# CTHT_0061690, Nuclease-like protein, Chaetomium thermophilum [G0SFD8]

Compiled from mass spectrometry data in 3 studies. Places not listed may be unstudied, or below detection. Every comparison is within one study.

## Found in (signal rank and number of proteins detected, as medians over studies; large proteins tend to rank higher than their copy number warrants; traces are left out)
• mycelium  no. 1200 of 3700 (1 study)
• cultured cells  no. 1600 of 5000 (1 study)

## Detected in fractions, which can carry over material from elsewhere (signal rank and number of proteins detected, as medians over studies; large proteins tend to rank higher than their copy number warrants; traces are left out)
• cultured cells, high-molecular-weight SEC fractions  no. 480 of 3000 (1 study)